## Endogenous peptidome of brain from C57BL/6J mice on a low-fat diet (rows 1–226 of 679)

C57BL/6J mice were fed a low-fat control diet, the reference group in diet-induced obesity studies. Their brains were heat-stabilized at dissection to limit post-mortem proteolysis. Native peptides were isolated by passing the extract through a molecular weight cut-off filter and identified with an enzyme-unspecific search. Each entry sums the peptides assigned to one precursor protein.

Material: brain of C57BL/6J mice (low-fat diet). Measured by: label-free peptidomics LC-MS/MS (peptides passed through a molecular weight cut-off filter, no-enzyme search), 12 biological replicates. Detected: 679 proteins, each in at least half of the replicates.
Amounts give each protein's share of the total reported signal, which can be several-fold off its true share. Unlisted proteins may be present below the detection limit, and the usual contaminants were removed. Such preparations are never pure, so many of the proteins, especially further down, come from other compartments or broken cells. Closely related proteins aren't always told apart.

1. Cox5a Cytochrome c oxidase subunit 5A, mitochondrial [P12787]  8%, annotated in: mitochondrion
2. Scg2 Secretogranin-2 [Q03517]  6.7%, annotated in: secreted
3. Penk Proenkephalin-A [P22005]  5.8%, annotated in: cytoplasmic vesicle and secretory vesicle
4. Chgb Secretogranin-1 [P16014]  5.8%, annotated in: secreted
5. Pcsk1n ProSAAS [Q9QXV0]  4.4%, annotated in: secreted and Golgi
6. Mif Macrophage migration inhibitory factor [P34884]  3%, annotated in: secreted and cytoplasm
7. Ctsd Cathepsin D [P18242]  2.8%, annotated in: lysosome and melanosome
8. Uqcrfs1 Cytochrome b-c1 complex subunit Rieske, mitochondrial [Q9CR68]  2.8%, annotated in: mitochondrion
9. Pebp1 Phosphatidylethanolamine-binding protein 1 [P70296]  2.7%, annotated in: cytoplasm
10. Sst Somatostatin [P60041]  2.6%, annotated in: secreted
11. Vgf Neurosecretory protein VGF [Q0VGU4]  2.6%, annotated in: secreted and cytoplasmic vesicle
12. Actb Actin, cytoplasmic 1 [P60710]  2.1%, annotated in: cytoplasm and cytoskeleton
13. Atp5f1d ATP synthase F(1) complex subunit delta, mitochondrial [Q9D3D9]  2%, annotated in: mitochondrion
14. Ppia Peptidyl-prolyl cis-trans isomerase A [P17742]  1.7%, annotated in: cytoplasm and secreted
15. Atp5pd ATP synthase peripheral stalk subunit d, mitochondrial [Q9DCX2]  1.6%, annotated in: mitochondrion
16. Tubb4b Tubulin beta-4B chain [P68372]  1.5%, annotated in: cytoplasm and cytoskeleton
17. Chga Chromogranin-A [P26339]  1.5%, annotated in: cytoplasmic vesicle and secretory vesicle
18. Atp5pf ATP synthase peripheral stalk subunit F6, mitochondrial [P97450]  1.2%, annotated in: mitochondrion
19. Bcan Brevican core protein [Q61361]  1.1%, annotated in: secreted and extracellular space
20. Psmb6 Proteasome subunit beta type-6 [Q60692]  1.1%, annotated in: cytoplasm and nucleus
21. Snap91 Clathrin coat assembly protein AP180 [Q61548]  1%, annotated in: cell membrane and membrane
22. Clta Clathrin light chain [B1AWD9]  0.99%
23. Prdx5 Peroxiredoxin-5, mitochondrial [P99029]  0.88%, annotated in: mitochondrion and cytoplasm
24. Dpysl2 Dihydropyrimidinase-related protein 2 [O08553]  0.73%, annotated in: cytoplasm and cytosol
25. Trh Pro-thyrotropin-releasing hormone [Q62361]  0.72%, annotated in: secreted
26. Cbln1 Cerebellin-1 [Q9R171]  0.67%, annotated in: secreted and postsynaptic cell membrane
27. Ubqln2 Ubiquilin-2 [Q9QZM0]  0.67%, annotated in: cytoplasm and nucleus
28. Hspe1 10 kDa heat shock protein, mitochondrial [Q64433]  0.65%, annotated in: mitochondrion
29. Hba Hemoglobin subunit alpha [P01942]  0.59%
30. Pdyn Proenkephalin-B [O35417]  0.55%, annotated in: secreted
31. Tpi1 Triosephosphate isomerase [P17751]  0.54%, annotated in: cytoplasm
32. Cox6b1 Cytochrome c oxidase subunit 6B1 [P56391]  0.54%, annotated in: mitochondrion
33. Tac1 Protachykinin-1 [P41539]  0.52%, annotated in: secreted
34. Cox6a1 Cytochrome c oxidase subunit 6A1, mitochondrial [P43024]  0.51%, annotated in: mitochondrion
35. Txn Thioredoxin [P10639]  0.5%, annotated in: nucleus and cytoplasm
36. Eif4b Eukaryotic translation initiation factor 4B [Q8BGD9]  0.5%
37. Cck Cholecystokinin [P09240]  0.5%, annotated in: secreted
38. Ctsb Cathepsin B [P10605]  0.47%, annotated in: lysosome and melanosome
39. Nrgn Neurogranin [P60761]  0.44%, annotated in: cytoplasm and synapse
40. Eef1b Elongation factor 1-beta [O70251]  0.43%
41. Uqcrb Cytochrome b-c1 complex subunit 7 [Q9D855]  0.43%, annotated in: mitochondrion
42. Eno2 Gamma-enolase [P17183]  0.41%, annotated in: cytoplasm and cell membrane
43. Rps21 Small ribosomal subunit protein eS21 [Q9CQR2]  0.4%, annotated in: cytoplasm and cytosol
44. Hint1 Adenosine 5'-monophosphoramidase HINT1 [P70349]  0.38%, annotated in: cytoplasm and nucleus
45. Ckb Creatine kinase B-type [Q04447]  0.38%, annotated in: cytoplasm and cytosol
46. Eif4h Eukaryotic translation initiation factor 4H [Q9WUK2]  0.37%, annotated in: cytoplasm and perinuclear region
47. Scg3 Secretogranin-3 [P47867]  0.37%, annotated in: cytoplasmic vesicle and secretory vesicle
48. Pcsk2 Neuroendocrine convertase 2 [P21661]  0.37%, annotated in: cytoplasmic vesicle and secretory vesicle
49. Gcsh Glycine cleavage system H protein, mitochondrial [Q91WK5]  0.35%, annotated in: mitochondrion
50. Tuba1b Tubulin alpha-1B chain [P05213]  0.35%, annotated in: cytoplasm and cytoskeleton
51. Scg5 Neuroendocrine protein 7B2 [P12961]  0.35%, annotated in: secreted
52. Vcan Versican core protein [Q62059]  0.31%, annotated in: secreted and extracellular space
53. Dbi Acyl-CoA-binding protein [P31786]  0.3%, annotated in: endoplasmic reticulum and Golgi
54. Vip Vasoactive intestinal polypeptide [A0A0R4J003]  0.28%
55. Pkm Pyruvate kinase PKM [P52480]  0.27%, annotated in: cytoplasm and nucleus
56. Aak1 AP2-associated protein kinase 1 [Q3UHJ0]  0.27%, annotated in: cell membrane and membrane
57. Dnajc5 DnaJ homolog subfamily C member 5 [P60904]  0.26%, annotated in: cytoplasm and cytosol
58. Map2 Microtubule-associated protein 2 [P20357]  0.26%, annotated in: cytoplasm and cytoskeleton
59. Cbln4 Cerebellin-4 [Q8BME9]  0.25%, annotated in: secreted and synapse
60. Capza2 F-actin-capping protein subunit alpha-2 [P47754]  0.25%
61. Pcsk1 Neuroendocrine convertase 1 [P63239]  0.24%, annotated in: cytoplasmic vesicle and secretory vesicle
62. Cox5b Cytochrome c oxidase subunit 5B, mitochondrial [P19536]  0.24%, annotated in: mitochondrion
63. Cox7b Cytochrome c oxidase subunit 7B, mitochondrial [P56393]  0.23%, annotated in: mitochondrion
64. Acta1/Actc1/Actg2/… Actin, alpha skeletal muscle [P68134]  0.23%, annotated in: cytoplasm and cytoskeleton
65. Mapk1ip1l MAPK-interacting and spindle-stabilizing protein-like [Q8BH93]  0.23%
66. Adcyap1 Pituitary adenylate cyclase-activating polypeptide [O70176]  0.22%, annotated in: secreted
67. Fkbp1a Peptidyl-prolyl cis-trans isomerase FKBP1A [P26883]  0.22%, annotated in: cytoplasm and cytosol
68. Nefl Neurofilament light polypeptide [P08551]  0.22%, annotated in: cell projection and axon
69. Map4 Microtubule-associated protein 4 [Q78TF3]  0.22%
70. Atp1a3 Sodium/potassium-transporting ATPase subunit alpha-3 [Q6PIC6]  0.21%, annotated in: cell membrane
71. Ndufs5 NADH dehydrogenase [ubiquinone] iron-sulfur protein 5 [Q99LY9]  0.2%, annotated in: mitochondrion
72. Ndufab1 Acyl carrier protein, mitochondrial [Q9CR21]  0.2%, annotated in: mitochondrion
73. Npy Pro-neuropeptide Y [P57774]  0.2%, annotated in: secreted and cytoplasmic vesicle
74. Snap25 Synaptosomal-associated protein 25 [P60879]  0.19%, annotated in: cytoplasm and perinuclear region
75. Sh3bgrl3 SH3 domain-binding glutamic acid-rich-like protein 3 [Q91VW3]  0.19%, annotated in: cytoplasm and cytosol
76. Alb Albumin [P07724]  0.19%, annotated in: secreted
77. Mapt Microtubule-associated protein tau [P10637]  0.18%, annotated in: cytoplasm and cytosol
78. C1qbp Complement component 1 Q subcomponent-binding protein, mitochondrial [O35658]  0.18%, annotated in: mitochondrion and nucleus
79. Uchl1 Ubiquitin carboxyl-terminal hydrolase isozyme L1 [Q9R0P9]  0.18%, annotated in: cytoplasm and endoplasmic reticulum
80. Tubb2a Tubulin beta-2A chain [Q7TMM9]  0.18%, annotated in: cytoplasm and cytoskeleton
81. Sncb Beta-synuclein [Q91ZZ3]  0.18%, annotated in: cytoplasm
82. Gapdh Glyceraldehyde-3-phosphate dehydrogenase [P16858]  0.17%, annotated in: cytoplasm and cytosol
83. Csdc2 Cold shock domain-containing protein C2 [Q91YQ3]  0.17%, annotated in: nucleus and cytoplasm
84. Rplp2 Large ribosomal subunit protein P2 [P99027]  0.17%
85. Pmch Pro-MCH [P56942]  0.16%, annotated in: secreted
86. Mllt11 Protein AF1q [P97783]  0.16%, annotated in: nucleus and cytoplasm
87. Eif5a Eukaryotic translation initiation factor 5A-1 [P63242]  0.15%, annotated in: cytoplasm and nucleus
88. Arf3/Arf2 ADP-ribosylation factor 3 [P61205]  0.15%, annotated in: Golgi and cytoplasm
89. Epn1 Epsin-1 [Q80VP1]  0.15%, annotated in: cytoplasm and cell membrane
90. Txn2 Thioredoxin, mitochondrial [P97493]  0.15%, annotated in: mitochondrion
91. Scarb2 Lysosome membrane protein 2 [O35114]  0.15%, annotated in: lysosome
92. Tmsb4x Thymosin beta-4 [P20065]  0.15%, annotated in: cytoplasm and cytoskeleton
93. Set Protein SET [Q9EQU5]  0.14%, annotated in: cytoplasm and cytosol
94. Anp32a Acidic leucine-rich nuclear phosphoprotein 32 family member A [O35381]  0.14%, annotated in: nucleus and cytoplasm
95. Crtc1 CREB-regulated transcription coactivator 1 [Q68ED7]  0.14%, annotated in: cytoplasm and nucleus
96. Srsf1 Serine/arginine-rich splicing factor 1 [Q6PDM2]  0.14%, annotated in: cytoplasm and nucleus
97. Pnoc Prepronociceptin [Q64387]  0.14%, annotated in: secreted
98. Crh Corticoliberin [Q8CIT0]  0.13%, annotated in: secreted
99. Map6 Microtubule-associated protein 6 [Q7TSJ2]  0.13%, annotated in: cytoplasm and cytoskeleton
100. Ywhae 14-3-3 protein epsilon [P62259]  0.13%, annotated in: nucleus and cytoplasm
101. Vdac1 Non-selective voltage-gated ion channel VDAC1 [Q60932]  0.13%, annotated in: mitochondrion and cell membrane
102. Amph Amphiphysin [Q7TQF7]  0.13%, annotated in: cytoplasmic vesicle and secretory vesicle
103. Atp5me ATP synthase F(0) complex subunit e, mitochondrial [Q06185]  0.13%, annotated in: mitochondrion
104. Kgd4 Alpha-ketoglutarate dehydrogenase component 4 [Q9CQX8]  0.12%, annotated in: mitochondrion
105. Vamp2 Vesicle-associated membrane protein 2 [P63044]  0.12%, annotated in: cytoplasmic vesicle and secretory vesicle
106. Hdgfl3 Hepatoma-derived growth factor-related protein 3 [Q9JMG7]  0.12%, annotated in: nucleus
107. Vim Vimentin [P20152]  0.12%, annotated in: cytoplasm and cytoskeleton
108. Map1a Microtubule-associated protein 1A [Q9QYR6]  0.12%, annotated in: cytoplasm and cytoskeleton
109. H2bc4/H2bc18/H2bc9/… Histone H2B type 1-C/E/G [Q6ZWY9]  0.12%, annotated in: nucleus and chromosome
110. Paip2 Polyadenylate-binding protein-interacting protein 2 [Q9D6V8]  0.12%, annotated in: cytoplasm
111. Ppie Peptidyl-prolyl cis-trans isomerase E [Q9QZH3]  0.11%, annotated in: nucleus
112. Syngr3 Synaptogyrin-3 [Q8R191]  0.11%, annotated in: cytoplasmic vesicle and secretory vesicle
113. Cartpt Cocaine- and amphetamine-regulated transcript protein [P56388]  0.11%, annotated in: secreted
114. Cfl1 Cofilin-1 [P18760]  0.11%, annotated in: nucleus and cytoplasm
115. Sparcl1 SPARC-like protein 1 [P70663]  0.1%, annotated in: secreted and extracellular space
116. Glul Glutamine synthetase [P15105]  0.1%, annotated in: cytoplasm and cytosol
117. Cryab Alpha-crystallin B chain [P23927]  0.097%, annotated in: cytoplasm and cytosol
118. Mbp [F6RWW8]  0.093%
119. Pgam1 Phosphoglycerate mutase 1 [Q9DBJ1]  0.092%
120. Tpt1 Translationally-controlled tumor protein [P63028]  0.091%, annotated in: cytoplasm
121. Psmd14 26S proteasome non-ATPase regulatory subunit 14 [O35593]  0.089%
122. Eif1 Eukaryotic translation initiation factor 1 [P48024]  0.088%, annotated in: cytoplasm
123. Hbb-bs Beta-globin [A8DUK4]  0.087%
124. Atp5f1a ATP synthase F(1) complex subunit alpha, mitochondrial [Q03265]  0.087%, annotated in: mitochondrion and cell membrane
125. Ywhaz 14-3-3 protein zeta/delta [P63101]  0.087%, annotated in: cytoplasm and melanosome
126. Prdx6 Peroxiredoxin-6 [O08709]  0.084%, annotated in: cytoplasm and lysosome
127. Gabre Gamma-aminobutyric acid receptor subunit epsilon [A2AMW3]  0.083%
128. Snca Alpha-synuclein [O55042]  0.083%, annotated in: cytoplasm and membrane
129. Pacsin1 Protein kinase C and casein kinase substrate in neurons protein 1 [Q61644]  0.082%, annotated in: cytoplasm and cell projection
130. Nefm Neurofilament medium polypeptide [P08553]  0.081%, annotated in: cytoplasm and cytoskeleton
131. B2m Beta-2-microglobulin [P01887]  0.08%, annotated in: secreted
132. Gaa Lysosomal alpha-glucosidase [P70699]  0.08%, annotated in: lysosome
133. Atp5f1b ATP synthase F(1) complex catalytic subunit beta, mitochondrial [P56480]  0.079%, annotated in: mitochondrion
134. Ncan Neurocan core protein [P55066]  0.079%, annotated in: secreted
135. Acp2 Lysosomal acid phosphatase [P24638]  0.077%, annotated in: lysosome
136. Lgmn Legumain [O89017]  0.076%, annotated in: lysosome
137. Tpp1 Tripeptidyl-peptidase 1 [O89023]  0.075%, annotated in: lysosome and melanosome
138. Calca Calcitonin gene-related peptide 1 [Q99JA0]  0.074%, annotated in: secreted
139. Dmtn Dematin [Q9WV69]  0.073%, annotated in: cytoplasm and cytosol
140. Wasf1 Actin-binding protein WASF1 [Q8R5H6]  0.073%, annotated in: cytoplasm and cytoskeleton
141. Aars2 Alanine--tRNA ligase, mitochondrial [Q14CH7]  0.071%, detected in 6 of 12, annotated in: mitochondrion
142. Ndufa4 Cytochrome c oxidase subunit NDUFA4 [Q62425]  0.068%, annotated in: mitochondrion
143. Plagl1 Pleiomorphic adenoma gene-like 1 [Q3UQW2]  0.068%
144. Ptprn2 Receptor-type tyrosine-protein phosphatase N2 [P80560]  0.068%, annotated in: cytoplasmic vesicle and secretory vesicle membrane
145. Pam Peptidyl-glycine alpha-amidating monooxygenase [P97467]  0.067%, annotated in: cytoplasmic vesicle and secretory vesicle membrane
146. Aldoa Fructose-bisphosphate aldolase A [P05064]  0.067%, annotated in: cytoplasm and myofibril
147. Mtpn Myotrophin [P62774]  0.066%, annotated in: cytoplasm and nucleus
148. Cst3 Cystatin-C [P21460]  0.066%, annotated in: secreted
149. Srsf3 Serine/arginine-rich splicing factor 3 [P84104]  0.065%, annotated in: nucleus and cytoplasm
150. Dbnl Drebrin-like protein [Q62418]  0.064%, annotated in: cytoplasm and cytoskeleton
151. Mcpt4 Mast cell protease 4 [P21812]  0.063%
152. Nsf Vesicle-fusing ATPase [P46460]  0.063%, annotated in: cytoplasm
153. Apoa2 Apolipoprotein A-II [P09813]  0.062%, annotated in: secreted
154. Pcp2 Purkinje cell protein 2 [P12660]  0.062%
155. Vcp Transitional endoplasmic reticulum ATPase [Q01853]  0.061%, annotated in: cytoplasm and cytosol
156. Avp Vasopressin-neurophysin 2-copeptin [P35455]  0.061%, annotated in: secreted
157. Psmb4 Proteasome subunit beta type-4 [P99026]  0.06%, annotated in: cytoplasm and nucleus
158. Hdgfl2 Hepatoma-derived growth factor-related protein 2 [Q3UMU9]  0.059%, annotated in: cytoplasm and nucleus
159. Uqcr11 Cytochrome b-c1 complex subunit 10 [Q9CPX8]  0.059%, annotated in: mitochondrion
160. Pdcd10 Programmed cell death protein 10 [Q8VE70]  0.058%, detected in 11 of 12, annotated in: cytoplasm and Golgi
161. Hnrnpa2b1 Heterogeneous nuclear ribonucleoproteins A2/B1 [O88569]  0.058%, annotated in: nucleus and nucleoplasm
162. Cbln2 Cerebellin-2 [Q8BGU2]  0.056%, annotated in: secreted
163. Calr Calreticulin [P14211]  0.056%, annotated in: endoplasmic reticulum and cytoplasm
164. Rpl31 Large ribosomal subunit protein eL31 [P62900]  0.054%, annotated in: cytoplasm
165. Rad23b UV excision repair protein RAD23 homolog B [P54728]  0.053%, annotated in: nucleus and cytoplasm
166. Khsrp Far upstream element-binding protein 2 [Q3U0V1]  0.053%, annotated in: nucleus and cytoplasm
167. Pqbp1 Polyglutamine-binding protein 1 [Q91VJ5]  0.052%, annotated in: nucleus and cytoplasmic granule
168. Cltb Clathrin light chain B [Q6IRU5]  0.052%, annotated in: cytoplasmic vesicle membrane and membrane
169. Aldoc Fructose-bisphosphate aldolase C [P05063]  0.052%
170. Pld3 5'-3' exonuclease PLD3 [O35405]  0.052%, annotated in: endoplasmic reticulum and lysosome
171. Prdx2 Peroxiredoxin-2 [Q61171]  0.052%, annotated in: cytoplasm
172. Ndufs4 NADH dehydrogenase [ubiquinone] iron-sulfur protein 4, mitochondrial [Q9CXZ1]  0.052%, annotated in: mitochondrion
173. Ywhab 14-3-3 protein beta/alpha [Q9CQV8]  0.052%, annotated in: cytoplasm and melanosome
174. Clasp2 CLIP-associating protein 2 [Q8BRT1]  0.051%, annotated in: cytoplasm and cytoskeleton
175. Slc1a3 Excitatory amino acid transporter 1 [P56564]  0.051%, annotated in: cell membrane
176. Pfdn5 Prefoldin subunit 5 [Q9WU28]  0.049%, annotated in: nucleus
177. Atp5mg ATP synthase F(0) complex subunit g, mitochondrial [Q9CPQ8]  0.049%, annotated in: mitochondrion
178. Tubb3 Tubulin beta-3 chain [Q9ERD7]  0.047%, annotated in: cytoplasm and cytoskeleton
179. Lasp1 LIM and SH3 domain protein 1 [Q61792]  0.047%, annotated in: cytoplasm and cell cortex
180. Slc25a5 ADP/ATP translocase 2 [P51881]  0.046%, annotated in: mitochondrion and membrane
181. Hnrnpdl Heterogeneous nuclear ribonucleoprotein D-like [Q9Z130]  0.046%, annotated in: nucleus and cytoplasm
182. Ndufs8 NADH dehydrogenase [ubiquinone] iron-sulfur protein 8, mitochondrial [Q8K3J1]  0.045%, annotated in: mitochondrion
183. Slc17a6 Vesicular glutamate transporter 2 [Q8BLE7]  0.045%, annotated in: cytoplasmic vesicle and secretory vesicle
184. App Amyloid-beta precursor protein [P12023]  0.044%, annotated in: cell membrane and membrane
185. Gls Glutaminase kidney isoform, mitochondrial [D3Z7P3]  0.043%, annotated in: mitochondrion and cytoplasm
186. Slc25a4 ADP/ATP translocase 1 [P48962]  0.043%, annotated in: mitochondrion and membrane
187. Ica1 Islet cell autoantigen 1 [P97411]  0.042%, annotated in: cytoplasm and cytosol
188. Pin1 Peptidyl-prolyl cis-trans isomerase NIMA-interacting 1 [Q9QUR7]  0.041%, annotated in: nucleus and cytoplasm
189. Ctsl Procathepsin L [P06797]  0.041%, annotated in: lysosome and apical cell membrane
190. Zyx Zyxin [Q62523]  0.041%, annotated in: cytoplasm and cytoskeleton
191. Pcmt1 Protein-L-isoaspartate O-methyltransferase [E0CYV0]  0.04%
192. Ube2l3 Ubiquitin-conjugating enzyme E2 L3 [P68037]  0.04%, annotated in: nucleus and cytoplasm
193. Gpi Glucose-6-phosphate isomerase [P06745]  0.039%, annotated in: cytoplasm and secreted
194. Tmsb10 Thymosin beta-10 [Q6ZWY8]  0.039%, annotated in: cytoplasm and cytoskeleton
195. Atox1 Copper transport protein ATOX1 [O08997]  0.039%, detected in 11 of 12
196. Ldhb L-lactate dehydrogenase B chain [P16125]  0.038%, annotated in: cytoplasm and mitochondrion
197. Gmfb Glia maturation factor beta [Q9CQI3]  0.038%
198. Myl6 Myosin light polypeptide 6 [Q60605]  0.037%
199. Atp6v0a1 V-type proton ATPase 116 kDa subunit a 1 [Q9Z1G4]  0.037%, annotated in: cytoplasmic vesicle and clathrin-coated vesicle membrane
200. Ctsa Lysosomal protective protein [P16675]  0.036%, annotated in: lysosome
201. Grp Gastrin-releasing peptide [Q8R1I2]  0.036%, annotated in: secreted and cytoplasmic vesicle
202. Ndufs6 NADH dehydrogenase [ubiquinone] iron-sulfur protein 6, mitochondrial [P52503]  0.036%, annotated in: mitochondrion
203. Psmc1 26S proteasome regulatory subunit 4 [P62192]  0.036%, annotated in: cytoplasm and nucleus
204. Serpine2 Glia-derived nexin [Q07235]  0.036%, annotated in: secreted and extracellular space
205. Crip2 Cysteine-rich protein 2 [Q9DCT8]  0.036%
206. Eif4g3 Eukaryotic translation initiation factor 4 gamma 3 [Q80XI3]  0.036%
207. Got1 Aspartate aminotransferase, cytoplasmic [P05201]  0.035%, annotated in: cytoplasm
208. Naaa N-acylethanolamine-hydrolyzing acid amidase [Q9D7V9]  0.035%, annotated in: lysosome and membrane
209. Rcn2 Reticulocalbin-2 [Q8BP92]  0.035%, annotated in: endoplasmic reticulum
210. Q8C3W1 Uncharacterized protein C1orf198 homolog  0.034%, annotated in: cytoplasm
211. Uba52/Rps27a/Ubb/… Ubiquitin-ribosomal protein eL40 fusion protein [P62984]  0.034%, annotated in: cytoplasm and nucleus
212. Tubb6 Tubulin beta-6 chain [Q922F4]  0.033%, annotated in: cytoplasm and cytoskeleton
213. Hspb1 Heat shock protein beta-1 [P14602]  0.033%, annotated in: cytoplasm and nucleus
214. Syn1 Synapsin-1 [O88935]  0.033%, annotated in: synapse and Golgi
215. Calm3/Calm2/Calm1 Calmodulin-3 [P0DP28]  0.032%, annotated in: cytoplasm and cytoskeleton
216. Mdh1 Malate dehydrogenase, cytoplasmic [P14152]  0.032%, annotated in: cytoplasm and cytosol
217. Psmb1 Proteasome subunit beta type-1 [O09061]  0.032%, annotated in: cytoplasm and nucleus
218. Snx3 Sorting nexin-3 [O70492]  0.032%, annotated in: early endosome and cytoplasmic vesicle
219. Lgals1 Galectin-1 [P16045]  0.031%, annotated in: secreted and extracellular space
220. Gse1 Genetic suppressor element 1, coiled-coil protein [M0QWG1]  0.031%
221. Calu Calumenin [O35887]  0.031%, annotated in: endoplasmic reticulum and Golgi
222. Tubb4a Tubulin beta-4A chain [Q9D6F9]  0.031%, annotated in: cytoplasm and cytoskeleton
223. Efhd2 EF-hand domain-containing protein D2 [Q9D8Y0]  0.031%, annotated in: membrane raft
224. Ndufa8 NADH dehydrogenase [ubiquinone] 1 alpha subcomplex subunit 8 [Q9DCJ5]  0.031%, annotated in: mitochondrion
225. Basp1 Brain acid soluble protein 1 [Q91XV3]  0.03%, annotated in: cell membrane and cell projection
226. Ftl1 Ferritin light chain 1 [P29391]  0.03%, annotated in: cytoplasm and cytoplasmic vesicle

Processed neuroendocrine precursors dominate the upper ranks: secretogranin-2, proenkephalin-A, secretogranin-1, ProSAAS, somatostatin, VGF and chromogranin-A. The values describe the endogenous peptide pool, not the abundance of intact proteins. Hemoglobin fragments come from blood in the tissue.